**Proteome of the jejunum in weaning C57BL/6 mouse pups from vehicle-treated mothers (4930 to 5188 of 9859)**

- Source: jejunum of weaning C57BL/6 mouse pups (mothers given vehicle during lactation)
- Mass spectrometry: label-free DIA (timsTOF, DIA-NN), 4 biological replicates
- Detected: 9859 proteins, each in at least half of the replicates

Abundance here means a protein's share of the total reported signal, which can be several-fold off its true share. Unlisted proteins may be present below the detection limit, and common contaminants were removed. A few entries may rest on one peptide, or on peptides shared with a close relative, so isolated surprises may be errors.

4930. Myo10 (Unconventional myosin-X) [F8VQB6]; 20 ppm
4931. Pcyox1l (Prenylcysteine oxidase 1-like) [Q8C7K6]; 20 ppm
4932. Mtr (Methionine synthase) [A6H5Y3]; 20 ppm
4933. Lmf1 (Lipase maturation factor 1) [Q3U3R4]; 20 ppm
4934. Gatb (Glutamyl-tRNA(Gln) amidotransferase subunit B, mitochondrial) [Q99JT1]; 20 ppm
4935. Ppil2 (RING-type E3 ubiquitin-protein ligase PPIL2) [Q9D787]; 20 ppm
4936. Eef1akmt1 (EEF1A lysine methyltransferase 1) [Q9CY45]; 20 ppm
4937. Adcy9 (Adenylate cyclase type 9) [P51830]; 20 ppm
4938. Rbms2 (RNA-binding motif, single-stranded-interacting protein 2) [Q8VC70]; 20 ppm
4939. Inhca (Inhibitor of carbonic anhydrase) [Q9DBD0]; 20 ppm
4940. Atm (Serine-protein kinase ATM) [Q62388]; 20 ppm
4941. Mmrn2 (Multimerin-2) [A6H6E2]; 20 ppm
4942. Syk (Tyrosine-protein kinase SYK) [P48025]; 20 ppm
4943. Surf6 (Surfeit locus protein 6) [P70279]; 20 ppm
4944. Baz2a (Bromodomain adjacent to zinc finger domain protein 2A) [Q91YE5]; 20 ppm
4945. Stx18 (Syntaxin-18) [Q8VDS8]; 20 ppm
4946. Chmp7 (Charged multivesicular body protein 7) [Q8R1T1]; 20 ppm
4947. Stam (Signal transducing adapter molecule 1) [P70297]; 20 ppm
4948. Cacna1c (Voltage-dependent L-type calcium channel subunit alpha-1C) [Q01815]; 20 ppm
4949. Snapin (SNARE-associated protein Snapin) [Q9Z266]; 20 ppm
4950. Rap2b (Ras-related protein Rap-2b) [P61226]; 20 ppm
4951. Rab23 (Ras-related protein Rab-23) [P35288]; 20 ppm
4952. Ppil4 (Peptidyl-prolyl cis-trans isomerase-like 4) [Q9CXG3]; 20 ppm
4953. Btnl6 (Butyrophilin-like 6) [A2CG22]; 20 ppm
4954. Dtd2 (D-aminoacyl-tRNA deacylase 2) [Q8BHA3]; 20 ppm
4955. Ormdl2 (ORM1-like protein 2) [Q9CQZ0]; 20 ppm
4956. Dnajb5 (DnaJ homolog subfamily B member 5) [O89114]; 20 ppm
4957. Nt5c3b (7-methylguanosine phosphate-specific 5'-nucleotidase) [Q3UFY7]; 20 ppm
4958. Aven (Cell death regulator Aven) [Q9D9K3]; 20 ppm
4959. Cnot8 (CCR4-NOT transcription complex subunit 8) [Q9D8X5]; 20 ppm
4960. Rsl24d1 (Probable ribosome biogenesis protein RLP24) [Q99L28]; 20 ppm
4961. Krr1 (KRR1 small subunit processome component homolog) [Q8BGA5]; 20 ppm
4962. Yipf6 (Protein YIPF6) [Q8BR70]; 20 ppm
4963. Fabp7 (Fatty acid-binding protein, brain) [P51880]; 20 ppm
4964. Wrnip1 (ATPase WRNIP1) [Q91XU0]; 20 ppm
4965. Thumpd2 (U6 snRNA (guanine-N(2))-methyltransferase THUMPD2) [Q9CZB3]; 20 ppm
4966. Atp6ap1 (V-type proton ATPase subunit S1) [Q9R1Q9]; 20 ppm
4967. Slc25a36 (Solute carrier family 25 member 36) [Q922G0]; 20 ppm
4968. Gmeb2 (Glucocorticoid modulatory element-binding protein 2) [P58929]; 20 ppm
4969. Lsp1 (Lymphocyte-specific protein 1) [P19973]; 20 ppm
4970. Vmn2r53 (Parathyroid cell calcium-sensing receptor) [A0A3B2W4A7]; 20 ppm
4971. Morf4l1 (Mortality factor 4-like protein 1) [P60762]; 20 ppm
4972. Cep170 (Centrosomal protein of 170 kDa) [Q6A065]; 20 ppm
4973. Parp2 (Poly [ADP-ribose] polymerase 2) [O88554]; 20 ppm
4974. Rab11fip3 (Rab11 family-interacting protein 3) [Q8CHD8]; 20 ppm
4975. Chlsn (Cholesin) [Q9CXL3]; 20 ppm
4976. Rbms1 (RNA-binding motif, single-stranded-interacting protein 1) [Q91W59]; 20 ppm
4977. Mtmr12 (Myotubularin-related protein 12) [Q80TA6]; 20 ppm
4978. Acox2 (Peroxisomal acyl-coenzyme A oxidase 2) [Q9QXD1]; 20 ppm
4979. Maip1 (m-AAA protease-interacting protein 1, mitochondrial) [Q8BHE8]; 20 ppm
4980. Rrp8 (Ribosomal RNA-processing protein 8) [Q9DB85]; 20 ppm
4981. Echdc2 (Enoyl-CoA hydratase domain-containing protein 2, mitochondrial) [Q3TLP5]; 20 ppm
4982. St6galnac1 (Alpha-N-acetylgalactosaminide alpha-2,6-sialyltransferase 1) [Q9QZ39]; 20 ppm
4983. Golga1 (Golgin subfamily A member 1) [Q9CW79]; 20 ppm
4984. Ccdc186 (Coiled-coil domain-containing protein 186) [Q8C9S4]; 20 ppm
4985. Dlgap4 (Disks large-associated protein 4) [B1AZP2]; 20 ppm
4986. Rnasel (2-5A-dependent ribonuclease) [Q05921]; 20 ppm
4987. Guf1 (Translation factor Guf1, mitochondrial) [Q8C3X4]; 20 ppm
4988. Lsg1 (Large subunit GTPase 1 homolog) [Q3UM18]; 20 ppm
4989. Atpaf2 (ATP synthase mitochondrial F1 complex assembly factor 2) [Q91YY4]; 20 ppm
4990. Chchd5 (Coiled-coil-helix-coiled-coil-helix domain-containing protein 5) [Q9CQP3]; 20 ppm
4991. Slc25a51 (Mitochondrial nicotinamide adenine dinucleotide transporter SLC25A51) [Q5HZI9]; 20 ppm
4992. Antkmt (Adenine nucleotide translocase lysine N-methyltransferase) [Q501J2]; 20 ppm
4993. Timeless (Protein timeless homolog) [Q9R1X4]; 20 ppm
4994. Trappc2b (Trafficking protein particle complex 2B) [Q8R3W2]; 20 ppm
4995. Ncdn (Neurochondrin) [Q9Z0E0]; 20 ppm
4996. Rmc1 (Regulator of MON1-CCZ1 complex) [Q8VC42]; 20 ppm
4997. Pcf11 (Pre-mRNA cleavage complex 2 protein Pcf11) [G3X9Z4]; 20 ppm
4998. Sdad1 (Protein SDA1 homolog) [Q80UZ2]; 20 ppm
4999. Pdzd8 (PDZ domain-containing protein 8) [B9EJ80]; 20 ppm
5000. Mlycd (Malonyl-CoA decarboxylase, mitochondrial) [Q99J39]; 20 ppm
5001. Mfsd10 (Major facilitator superfamily domain-containing protein 10) [Q9D2V8]; 20 ppm
5002. Dnaaf1 (Dynein axonemal assembly factor 1) [Q9D2H9]; 20 ppm
5003. Tnip1 (TNFAIP3-interacting protein 1) [Q9WUU8]; 20 ppm
5004. Eif2s3y (Eukaryotic translation initiation factor 2 subunit 3, Y-linked) [Q9Z0N2]; 20 ppm
5005. Stard3nl (STARD3 N-terminal-like protein) [Q9DCI3]; 20 ppm
5006. Ylpm1 (YLP motif-containing protein 1) [Q9R0I7]; 20 ppm
5007. Tarbp2 (RISC-loading complex subunit TARBP2) [P97473]; 20 ppm
5008. Daxx (Death domain-associated protein 6) [O35613]; 20 ppm
5009. Soat1 (Sterol O-acyltransferase 1) [Q61263]; 20 ppm
5010. Nle1 (Notchless protein homolog 1) [Q8VEJ4]; 20 ppm
5011. Ube2j1 (Ubiquitin-conjugating enzyme E2 J1) [Q9JJZ4]; 20 ppm
5012. Upf3b (UPF3 regulator of nonsense transcripts homolog B (yeast)) [Q3ULL6]; 20 ppm
5013. Trafd1 (TRAF-type zinc finger domain-containing protein 1) [Q3UDK1]; 20 ppm
5014. Tom1l1 (TOM1-like protein 1) [Q923U0]; 20 ppm
5015. Klkb1 (Plasma kallikrein) [P26262]; 20 ppm
5016. Mical2 ([F-actin]-monooxygenase MICAL2) [Q8BML1]; 20 ppm
5017. Tnfaip1 (BTB/POZ domain-containing adapter for CUL3-mediated RhoA degradation protein 2) [O70479]; 20 ppm
5018. Saal1 (Protein SAAL1) [Q9D2C2]; 20 ppm
5019. Myorg (Myogenesis-regulating glycosidase) [Q69ZQ1]; 20 ppm
5020. Pex16 (Peroxisomal membrane protein PEX16) [Q91XC9]; 20 ppm
5021. Chpf (Chondroitin sulfate synthase 2) [Q6IQX7]; 20 ppm
5022. Tgoln1 (Trans-Golgi network integral membrane protein 1) [Q62313]; 20 ppm
5023. Ankrd11 (Ankyrin repeat domain-containing protein 11) [E9Q4F7]; 20 ppm
5024. Nmt2 (Glycylpeptide N-tetradecanoyltransferase 2) [O70311]; 20 ppm
5025. Myo5c (Unconventional myosin-Va) [E9Q1F5]; 20 ppm
5026. Kif4 (Chromosome-associated kinesin KIF4) [P33174]; 20 ppm
5027. Akap9 (A-kinase anchor protein 9) [Q70FJ1]; 20 ppm
5028. Irf2bp1 (Interferon regulatory factor 2-binding protein 1) [Q8R3Y8]; 20 ppm
5029. Syngr1 (Synaptogyrin-1) [O55100]; 20 ppm
5030. Nhsl3 (NHS-like protein 3) [A2A7S8]; 20 ppm
5031. Nol10 (Nucleolar protein 10) [Q5RJG1]; 20 ppm
5032. Dcxr (L-xylulose reductase) [Q91X52]; 20 ppm
5033. Med16 (Mediator of RNA polymerase II transcription subunit 16) [Q6PGF3]; 20 ppm
5034. Arid2 (AT-rich interactive domain-containing protein 2) [E9Q7E2]; 20 ppm
5035. Nags (N-acetylglutamate synthase, mitochondrial) [Q8R4H7]; 20 ppm
5036. Trmt61a (tRNA (adenine(58)-N(1))-methyltransferase catalytic subunit TRMT61A) [Q80XC2]; 20 ppm
5037. Cetn3 (Centrin-3) [O35648]; 20 ppm
5038. Them6 (Protein THEM6) [Q80ZW2]; 20 ppm
5039. Psme4 (Proteasome activator complex subunit 4) [Q5SSW2]; 20 ppm
5040. Hook3 (Protein Hook homolog 3) [Q8BUK6]; 20 ppm
5041. Med23 (Mediator of RNA polymerase II transcription subunit 23) [Q80YQ2]; 20 ppm
5042. Yeats4 (YEATS domain-containing protein 4) [Q9CR11]; 20 ppm
5043. Lias (Lipoyl synthase, mitochondrial) [Q99M04]; 20 ppm
5044. Epha2 (Ephrin type-A receptor 2) [Q03145]; 20 ppm
5045. Cwc22 (Pre-mRNA-splicing factor CWC22 homolog) [Q8C5N3]; 20 ppm
5046. Retnlg (Resistin-like gamma) [Q8K426]; 20 ppm
5047. Cntrl (Centriolin) [A2AL36]; 20 ppm
5048. Dennd10 (DENN domain-containing protein 10) [Q9D8N2]; 20 ppm
5049. Phf6 (PHD finger protein 6) [Q9D4J7]; 20 ppm
5050. Scaf4 (SR-related and CTD-associated factor 4) [Q7TSH6]; 20 ppm
5051. Chmp2b (Charged multivesicular body protein 2b) [Q8BJF9]; 20 ppm
5052. Vps9d1 (VPS9 domain-containing protein 1) [Q8C190]; 19 ppm
5053. Hebp1 (Heme-binding protein 1) [Q9R257]; 19 ppm
5054. Art3 (Ecto-ADP-ribosyltransferase 3) [Q8R2G4]; 19 ppm
5055. Gstm7 (Glutathione S-transferase Mu 7) [Q80W21]; 19 ppm
5056. Ppp1r14a (Protein phosphatase 1 regulatory subunit 14A) [Q91VC7]; 19 ppm
5057. Amy1 (Alpha-amylase 1) [P00687]; 19 ppm
5058. Slc25a16 (Solute carrier family 25 member 16) [Q8C0K5]; 19 ppm
5059. Fancb (Fanconi anemia group B protein homolog) [Q5XJY6]; 19 ppm
5060. Usf1 (Upstream stimulatory factor 1) [Q61069]; 19 ppm
5061. Cdca8 (Borealin) [Q8BHX3]; 19 ppm
5062. Atpaf1 (ATP synthase mitochondrial F1 complex assembly factor 1) [Q811I0]; 19 ppm
5063. Inppl1 (Phosphatidylinositol 3,4,5-trisphosphate 5-phosphatase 2) [Q6P549]; 19 ppm
5064. Wdr20 (WD repeat-containing protein 20) [Q9D5R2]; 19 ppm
5065. Pbx1 (Pre-B-cell leukemia transcription factor 1) [P41778]; 19 ppm
5066. Epdr1 (Mammalian ependymin-related protein 1) [Q99M71]; 19 ppm
5067. Angptl2 (Angiopoietin-related protein 2) [Q9R045]; 19 ppm
5068. Plekhg6 (Pleckstrin homology domain-containing family G member 6) [Q8R0J1]; 19 ppm
5069. Ubac1 (Ubiquitin-associated domain-containing protein 1) [Q8VDI7]; 19 ppm
5070. Lrrc8c (Volume-regulated anion channel subunit LRRC8C) [Q8R502]; 19 ppm
5071. Wls (Protein wntless homolog) [Q6DID7]; 19 ppm
5072. Sptb (Spectrin beta chain, erythrocytic) [P15508]; 19 ppm
5073. Ggh (Gamma-glutamyl hydrolase) [Q9Z0L8]; 19 ppm
5074. Arhgap32 (Rho GTPase-activating protein 32) [Q811P8]; 19 ppm
5075. Gmfg (Glia maturation factor gamma) [Q9ERL7]; 19 ppm
5076. Trrap (Transformation/transcription domain-associated protein) [Q80YV3]; 19 ppm
5077. Dnph1 (5-hydroxymethyl-dUMP N-hydrolase) [Q80VJ3]; 19 ppm
5078. Dnmbp (Dynamin-binding protein) [Q6TXD4]; 19 ppm
5079. Gys1 (Glycogen [starch] synthase, muscle) [Q9Z1E4]; 19 ppm
5080. Kif21a (Kinesin-like protein KIF21A) [Q9QXL2]; 19 ppm
5081. Polr3a (DNA-directed RNA polymerase subunit) [B2RXC6]; 19 ppm
5082. Cldn15 (Claudin-15) [Q9Z0S5]; 19 ppm
5083. Phf11 (PHD finger protein 11) [A6H5X4]; 19 ppm
5084. Dpy19l1 (Protein C-mannosyl-transferase DPY19L1) [A6X919]; 19 ppm
5085. Cnot2 (CCR4-NOT transcription complex subunit 2) [Q8C5L3]; 19 ppm
5086. Vrk2 (Serine/threonine-protein kinase VRK2) [Q8BN21]; 19 ppm
5087. Nfix (Nuclear factor 1 X-type) [P70257]; 19 ppm
5088. Ulk1 (Serine/threonine-protein kinase ULK1) [O70405]; 19 ppm
5089. Cyp27a1 (Sterol 26-hydroxylase, mitochondrial) [Q9DBG1]; 19 ppm
5090. Timmdc1 (Complex I assembly factor TIMMDC1, mitochondrial) [Q8BUY5]; 19 ppm
5091. Gan (Gigaxonin) [Q8CA72]; 19 ppm
5092. Pet117 (Protein PET117 homolog, mitochondrial) [P0DJF2]; 19 ppm
5093. Fiz1 (Flt3-interacting zinc finger protein 1) [Q9WTJ4]; 19 ppm
5094. Dgka (Diacylglycerol kinase alpha) [O88673]; 19 ppm
5095. Fam177a1 (Protein FAM177A1) [Q8BR63]; 19 ppm
5096. Kctd5 (BTB/POZ domain-containing protein KCTD5) [Q8VC57]; 19 ppm
5097. Med18 (Mediator of RNA polymerase II transcription subunit 18) [Q9CZ82]; 19 ppm
5098. Faap100 (Fanconi anemia core complex-associated protein 100) [A2ACJ2]; 19 ppm
5099. Fah (Fumarylacetoacetase) [P35505]; 19 ppm
5100. Heatr5a (HEAT repeat-containing protein 5A) [Q5PRF0]; 19 ppm
5101. 1700010I14Rik (GI:13385330) [Q7TPG0]; 19 ppm
5102. Papola (Poly(A) polymerase alpha) [Q61183]; 19 ppm
5103. Kif21b (Kinesin-like protein KIF21B) [Q9QXL1]; 19 ppm
5104. Adamdec1 (ADAM DEC1) [Q9R0X2]; 19 ppm
5105. Polr3f (DNA-directed RNA polymerase III subunit RPC6) [Q921X6]; 19 ppm
5106. Jagn1 (Protein jagunal homolog 1) [Q5XKN4]; 19 ppm
5107. Cox11 (Cytochrome c oxidase assembly protein COX11, mitochondrial) [Q6P8I6]; 19 ppm
5108. Top3b (DNA topoisomerase 3-beta-1) [Q9Z321]; 19 ppm
5109. Stard7 (StAR-related lipid transfer protein 7, mitochondrial) [Q8R1R3]; 19 ppm
5110. Thg1l (Probable tRNA(His) guanylyltransferase) [Q9CY52]; 19 ppm
5111. Exoc3l2 (Exocyst complex component 3-like 2) [D3YUP5]; 19 ppm
5112. Pde4dip (Myomegalin) [Q80YT7]; 19 ppm
5113. Nsmce3 (Non-structural maintenance of chromosomes element 3 homolog) [Q9CPR8]; 19 ppm
5114. Pmm1 (Phosphomannomutase 1) [O35621]; 19 ppm
5115. Slc33a1 (Acetyl-coenzyme A transporter 1) [Q99J27]; 19 ppm
5116. Rmnd5a (E3 ubiquitin-protein ligase RMND5A) [Q80YQ8]; 19 ppm
5117. Dmpk (Myotonin-protein kinase) [P54265]; 19 ppm
5118. Usp3 (Ubiquitin carboxyl-terminal hydrolase 3) [Q91W36]; 19 ppm
5119. Nr3c1 (Glucocorticoid receptor) [P06537]; 19 ppm
5120. Pomt2 (Protein O-mannosyl-transferase 2) [Q8BGQ4]; 19 ppm
5121. Itih1 (Inter-alpha-trypsin inhibitor heavy chain H1) [Q61702]; 19 ppm
5122. Parp10 (Protein mono-ADP-ribosyltransferase PARP10) [Q8CIE4]; 19 ppm
5123. Ppp1r11 (E3 ubiquitin-protein ligase PPP1R11) [Q8K1L5]; 19 ppm
5124. Tnpo2 (Transportin-2) [Q99LG2]; 19 ppm
5125. Rpusd1 (RNA pseudouridylate synthase domain-containing protein 1) [Q8VCZ8]; 19 ppm
5126. Med4 (Mediator of RNA polymerase II transcription subunit 4) [Q9CQA5]; 19 ppm
5127. Mapkapk3 (MAP kinase-activated protein kinase 3) [Q3UMW7]; 19 ppm
5128. Siglec1 (Sialoadhesin) [Q62230]; 19 ppm
5129. Mmaa (Methylmalonic aciduria type A homolog, mitochondrial) [Q8C7H1]; 19 ppm
5130. Nfrkb (Nuclear factor related to kappa-B-binding protein) [Q6PIJ4]; 19 ppm
5131. Spg21 (Maspardin) [Q9CQC8]; 19 ppm
5132. Kidins220 (Kinase D-interacting substrate of 220 kDa) [E9Q9B7]; 19 ppm
5133. Casp9 (Caspase-9) [Q8C3Q9]; 19 ppm
5134. Rab19 (Ras-related protein Rab-19) [P35294]; 19 ppm
5135. Tmem236 (Transmembrane protein 236) [A2ARJ3]; 19 ppm
5136. Rnase4 (Ribonuclease 4) [Q9JJH1]; 19 ppm
5137. Aldoc (Fructose-bisphosphate aldolase C) [P05063]; 19 ppm
5138. Mkln1 (Muskelin) [O89050]; 19 ppm
5139. Map3k3 (Mitogen-activated protein kinase kinase kinase 3) [Q61084]; 19 ppm
5140. Hirip3 (HIRA-interacting protein 3) [Q8BLH7]; 19 ppm
5141. Msr1 (Macrophage scavenger receptor types I and II) [P30204]; 19 ppm
5142. Akr1c6 (Estradiol 17 beta-dehydrogenase 5) [P70694]; 19 ppm
5143. Sumf1 (Formylglycine-generating enzyme) [Q8R0F3]; 19 ppm
5144. Phospho1 (Phosphoethanolamine/phosphocholine phosphatase) [Q8R2H9]; 19 ppm
5145. Lrrc41 (Leucine-rich repeat-containing protein 41) [Q8K1C9]; 19 ppm
5146. Lgalsl (Galectin-related protein) [Q8VED9]; 19 ppm
5147. Gabpb1 (GA-binding protein subunit beta-1) [Q00420]; 19 ppm
5148. Q9CRC3 (UPF0235 protein C15orf40 homolog); 19 ppm
5149. Ehmt1 (Histone-lysine N-methyltransferase EHMT1) [Q5DW34]; 19 ppm
5150. Elp4 (Elongator complex protein 4) [Q9ER73]; 19 ppm
5151. Efnb2 (Ephrin-B2) [P52800]; 19 ppm
5152. Elovl7 (Very long chain fatty acid elongase 7) [Q9D2Y9]; 19 ppm
5153. Dbr1 (Lariat debranching enzyme) [Q923B1]; 19 ppm
5154. Dcaf5 (DDB1- and CUL4-associated factor 5) [Q80T85]; 19 ppm
5155. Slc40a1 (Ferroportin) [Q9JHI9]; 19 ppm
5156. Trpc4ap (Short transient receptor potential channel 4-associated protein) [Q9JLV2]; 19 ppm
5157. Spats2l (SPATS2-like protein) [Q91WJ7]; 19 ppm
5158. Gsdmc2 (Gasdermin-C2) [Q2KHK6]; 19 ppm
5159. Focad (Focadhesin) [A2AKG8]; 19 ppm
5160. Pla2g7 (Platelet-activating factor acetylhydrolase) [Q60963]; 19 ppm
5161. Slc25a35 (Solute carrier family 25 member 35) [Q5SWT3]; 19 ppm
5162. Lage3 (EKC/KEOPS complex subunit Lage3) [Q9CR70]; 19 ppm
5163. Dcun1d5 (DCN1-like protein 5) [Q9CXV9]; 19 ppm
5164. Impdh1 (Inosine-5'-monophosphate dehydrogenase 1) [P50096]; 19 ppm
5165. Pex11b (Peroxisomal membrane protein 11B) [Q9Z210]; 19 ppm
5166. Wipf2 (WAS/WASL-interacting protein family member 2) [Q6PEV3]; 19 ppm
5167. Sorl1 (Sortilin-related receptor) [O88307]; 19 ppm
5168. Nrp1 (Neuropilin-1) [P97333]; 19 ppm
5169. Ciao2b (Cytosolic iron-sulfur assembly component 2B) [Q9D187]; 19 ppm
5170. Fzd7 (Frizzled-7) [Q61090]; 19 ppm
5171. Nudt12 (NAD-capped RNA hydrolase NUDT12) [Q9DCN1]; 19 ppm
5172. Dab2 (Disabled homolog 2) [P98078]; 19 ppm
5173. Lysmd2 (LysM and putative peptidoglycan-binding domain-containing protein 2) [Q9D7V2]; 19 ppm
5174. Ube2o ((E3-independent) E2 ubiquitin-conjugating enzyme UBE2O) [Q6ZPJ3]; 19 ppm
5175. Llgl1 (Lethal(2) giant larvae protein homolog 1) [Q80Y17]; 19 ppm
5176. Kat7 (Histone acetyltransferase KAT7) [Q5SVQ0]; 19 ppm
5177. Esrp2 (Epithelial splicing regulatory protein 2) [Q8K0G8]; 19 ppm
5178. Ikbkb (Inhibitor of nuclear factor kappa-B kinase subunit beta) [O88351]; 19 ppm
5179. Setd7 (Histone-lysine N-methyltransferase SETD7) [Q8VHL1]; 19 ppm
5180. Gnpda2 (Glucosamine-6-phosphate deaminase 2) [Q9CRC9]; 19 ppm
5181. Tsen54 (tRNA-splicing endonuclease subunit Sen54) [Q8C2A2]; 19 ppm
5182. Ccdc180 (Coiled-coil domain containing 180) [J3QNE4]; 19 ppm
5183. Polrmt (DNA-directed RNA polymerase, mitochondrial) [Q8BKF1]; 19 ppm
5184. Dpysl5 (Dihydropyrimidinase-related protein 5) [Q9EQF6]; 19 ppm
5185. Pigb (GPI alpha-1,2-mannosyltransferase 3) [Q9JJQ0]; 19 ppm
5186. Pdcd2l (Programmed cell death protein 2-like) [Q8C5N5]; 19 ppm
5187. Tcn2 (Transcobalamin-2) [O88968]; 19 ppm
5188. Fbxl8 (F-box/LRR-repeat protein 8) [Q8CIG9]; 19 ppm